**Map1b – Microtubule-associated protein 1B in Rattus norvegicus**

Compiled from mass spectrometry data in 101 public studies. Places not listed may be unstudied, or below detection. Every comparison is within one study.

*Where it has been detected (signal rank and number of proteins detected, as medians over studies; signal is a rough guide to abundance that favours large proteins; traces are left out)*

- neurointermediate lobe of pituitary	no. 17 of 7400 (2 studies, 16 to 18)
- lateral septum	no. 14 of 3800 (1 study)
- cortical neurons	no. 17 of 3300 (2 studies, 14 to 20)
- visual cortex	no. 27 of 1900 (1 study)
- medial amygdala	no. 53 of 4500 (1 study)
- medial prefrontal cortex	no. 56 of 4500 (1 study)
- cerebellum molecular layer	no. 60 of 5100 (1 study)
- cerebellar white matter	no. 66 of 4900 (1 study)
- hippocampus	no. 75 of 4000 (11 studies, middle half 42 to 130)
- cultured neuronal cells	no. 100 of 6300 (1 study)
- INS-1 cells	no. 92 of 5000 (1 study)
- trigeminal ganglion	no. 96 of 4800 (1 study)
- INS-1E cells	no. 110 of 6300 (2 studies, 19 to 200)
- neocortex	no. 84 of 3300 (1 study)
- frontal cortex	no. 120 of 5800 (2 studies, 28 to 210)
- cardiomyocyte-neuron co-culture	no. 95 of 2500 (1 study)
- INS-1 832/13 cells	no. 120 of 3200 (1 study)
- brain	no. 150 of 3200 (9 studies, middle half 89 to 270)
- cerebral cortex	no. 190 of 3900 (1 study)
- nucleus accumbens	no. 230 of 5900 (2 studies, 57 to 410)
- Sertoli cells	no. 230 of 4400 (1 study)
- PC12 cells	no. 220 of 3600 (3 studies, 33 to 320)
- oligodendrocyte precursor cells	no. 250 of 3400 (1 study)
- spinal dorsal horn	no. 180 of 1700 (1 study)
- spinal cord	no. 410 of 5500 (4 studies, 170 to 580)
- primitive heart tube	no. 500 of 7100 (1 study)
- heart primordium	no. 600 of 7200 (1 study)
- retina	no. 170 of 520 (2 studies, 140 to 210)
- C6 cells	no. 320 of 1300 (1 study)
- ependymal cells	no. 300 of 1100 (1 study)
- R28 cells	no. 610 of 4200 (1 study)
- cardiac fibroblasts	no. 520 of 2800 (1 study)
- cardiomyocytes	no. 670 of 4000 (3 studies, 220 to 1100)
- left atrium	no. 1000 of 5600 (1 study)
- right atrium	no. 1100 of 5700 (1 study)
- heart	no. 1000 of 4000 (9 studies, middle half 730 to 2200)
- testis	no. 1000 of 3000 (4 studies, 880 to 1500)
- left ventricle	no. 1300 of 5400 (1 study)
- cochlea	no. 840 of 2000 (1 study)
- spermatocytes	no. 1200 of 4300 (1 study)
- heart ventricle	no. 920 of 2100 (1 study)
- right ventricle	no. 1500 of 5300 (1 study)
- bone marrow mesenchymal stromal cells	no. 1800 of 7300 (1 study)
- heart left ventricle	no. 1500 of 3300 (2 studies, 1300 to 1700)
- lung	no. 2000 of 5100 (3 studies, 1400 to 2500)
- ovary	no. 1500 of 2400 (1 study)
- spermatids	no. 2100 of 4200 (1 study)
- skeletal muscle	no. 2300 of 3400 (1 study)
- prostate	no. 2500 of 3900 (1 study)
- atrial cardiomyocytes	no. 2700 of 4400 (1 study)
- glomerulus	no. 3300 of 6200 (1 study)
- submandibular gland	no. 3300 of 4700 (1 study)
- kidney	no. 4500 of 7300 (3 studies, 1600 to 4700)

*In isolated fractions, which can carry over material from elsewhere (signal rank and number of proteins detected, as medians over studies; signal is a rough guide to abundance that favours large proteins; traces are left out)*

- prefrontal cortex, synaptosomes	no. 23 of 1800 (1 study)
- hippocampus, synaptoneurosomes	no. 36 of 3800 (1 study)
- frontal cortex, synaptosomes	no. 48 of 6700 (1 study)
- cultured neurons, membranes	no. 35 of 2300 (1 study)
- INS-1E cells, cytoplasm	no. 79 of 6800 (1 study)
- forebrain, postsynaptic density lattice	no. 22 of 360 (1 study)
- prefrontal cortex, non-synaptic mitochondria	no. 47 of 960 (1 study)
- PC12 cells, culture medium	no. 61 of 1600 (2 studies, 44 to 78)
- striatum, membranes	no. 120 of 2400 (1 study)
- INS-1E cells, membranes	no. 240 of 9300 (1 study)
- cultured neuronal cells, culture medium	no. 200 of 2900 (1 study)
- INS-1E cells, nucleus	no. 510 of 9300 (1 study)
- prefrontal cortex, synaptosol	no. 160 of 850 (1 study)
- cardiomyocytes, membranes and myofilaments	no. 300 of 1500 (1 study)
- hippocampus, synaptosomes	no. 370 of 2100 (1 study)
- spermatids, manchette	no. 400 of 1700 (1 study)
- brain, synaptic vesicles	no. 720 of 3200 (1 study)
- right ventricle, mitochondria	no. 650 of 2500 (1 study)

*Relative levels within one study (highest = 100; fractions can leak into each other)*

- brain 100, testis 9, heart 6, lung 3, down to kidney 2
- testis 100, skeletal muscle 47, lung 44, kidney 10
- angiotumoroids 100, tumor cell spheroids 61, microvascular fragment spheroids 27
- fractions of INS-1E cells: cytoplasm 100, whole 32, membranes 29, nucleus 22

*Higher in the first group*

- angiotumoroid (tumor cells plus microvascular fragments) vs tumor cell spheroid [angiotumoroids of primary rat breast tumor cells co-cultured with adipose-derived microvascular fragments in low-attachment culture vs spheroids of primary rat breast tumor cells grown in low-attachment culture]: 1.6x (n=4)
- angiotumoroid (tumor cells plus microvascular fragments) vs microvascular fragment spheroid [angiotumoroids of primary rat breast tumor cells co-cultured with adipose-derived microvascular fragments in low-attachment culture vs spheroids of rat adipose-derived microvascular fragments grown in low-attachment culture]: 3.6x (n=4)
- 3 days of differentiation vs undifferentiated myoblasts [membrane-enriched fraction of rat L6 myoblast cell line differentiated into myotubes]: 1.3x (n=3)
- dexamethasone vs untreated, both at 24 h [primary liver sinusoidal endothelial cells from male Sprague Dawley rats, cultured on collagen]: 1.7x (n=3)
- dexamethasone plus IL-1β vs IL-1β alone, at 24 h [primary liver sinusoidal endothelial cells from male Sprague Dawley rats, cultured on collagen]: 1.8x (n=3)
- Tbx18 transduction vs GFP transduction [neonatal rat ventricular myocytes in culture]: 2.2x (n=5)

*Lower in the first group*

- nanoceria vs untreated [rat H9c2 myoblast cells]: 2.4x (n=3)

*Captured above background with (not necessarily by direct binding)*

- wild-type 14-3-3 pull-down vs K49E mutant 14-3-3 pull-down, both with vehicle [GST-14-3-3 epsilon pull-downs from cortical neuron lysate of embryonic rats]: 4.8x (n=3)
- TTBK2 pull-down vs GFP control [streptavidin pull-downs of biotinylated proteins from cultured rat cortical neurons expressing BioID2 fusions]: 3.7x (n=3)

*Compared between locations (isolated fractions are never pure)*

- synaptic vesicle fraction vs synaptosome fraction [Rattus norvegicus brain]: 3.3x lower (n=3)
- brain vs liver [Rattus norvegicus]: quantified only in brain (n=3)
- cytoplasm vs total lysate [Rattus norvegicus INS-1E cells]: 2.2x higher (n=3)
- nucleus vs total lysate [Rattus norvegicus INS-1E cells]: 1.5x lower (n=3)
- tubules vs glomeruli, after ex vivo perifusion [Rattus norvegicus]: 6.2x lower (n=3)
- lung vs kidney [Rattus norvegicus]: 4x higher (n=4)
- leg muscle vs kidney [Rattus norvegicus]: 4.7x higher (n=4)
- testis vs kidney [Rattus norvegicus]: 9.9x higher (n=4)

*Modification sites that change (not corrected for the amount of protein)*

- S1244 phosphorylation (P15205): hyperosmotic stress vs untreated [differentiated rat L6 myotubes]: 3.3x lower (n=3)
- S1315 phosphorylation (P15205): hyperosmotic stress vs untreated [differentiated rat L6 myotubes]: 3.2x higher (n=3)
- S1389 and/or S1393 phosphorylation (P15205): aripiprazole vs untreated [differentiated rat L6 myotubes]: 4.1x lower (n=4)
- S1418 phosphorylation (P15205): hyperosmotic stress vs untreated [differentiated rat L6 myotubes]: 1.7x lower (n=3)
- S1420 phosphorylation (P15205): cyclosporine A (3 days) vs saline vehicle [kidney of Wistar rats]: 1.5x higher (n=4)
- S1420 phosphorylation (P15205): thapsigargin vs untreated [differentiated rat L6 myotubes]: 1.8x lower (n=4)
- S1420 phosphorylation (P15205): hyperosmotic stress vs untreated [differentiated rat L6 myotubes]: 1.6x lower (n=3)
- S1432 and/or S1436 phosphorylation (P15205): aripiprazole vs untreated [differentiated rat L6 myotubes]: 1.7x higher (n=4)
- S1765 phosphorylation (P15205): thapsigargin vs untreated [differentiated rat L6 myotubes]: 2.1x higher (n=4)
- S1772 phosphorylation (P15205): hyperosmotic stress vs untreated [differentiated rat L6 myotubes]: 2x lower (n=3)
- S1775 phosphorylation (P15205): hyperosmotic stress vs untreated [differentiated rat L6 myotubes]: 2.6x lower (n=3)
- S1786 phosphorylation (P15205): hyperosmotic stress vs untreated [differentiated rat L6 myotubes]: 2.2x higher (n=3)
- S601 phosphorylation (P15205): thapsigargin vs untreated [differentiated rat L6 myotubes]: quantified only in thapsigargin (n=4)
- S821 phosphorylation (P15205): hyperosmotic stress vs untreated [differentiated rat L6 myotubes]: 2.3x lower (n=3)
- T1781 phosphorylation (P15205): tacrolimus vs DMSO/PEG vehicle [kidney of Wistar rats]: 1.5x higher (n=5)
- T1781 phosphorylation (P15205): hyperosmotic stress vs untreated [differentiated rat L6 myotubes]: 2.7x lower (n=3)